Equus caballus PRPH, Peripherin

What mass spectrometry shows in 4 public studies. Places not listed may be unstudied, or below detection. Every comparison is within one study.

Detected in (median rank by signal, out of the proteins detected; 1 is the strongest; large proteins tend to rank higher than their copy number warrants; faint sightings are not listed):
* dental pulp	no. 340 of 880 (1 study)
* left atrium	no. 1700 of 2800 (2 studies, 1400 to 1900)
* right atrium	no. 2400 of 4800 (1 study)
* right ventricle	no. 3200 of 4600 (1 study)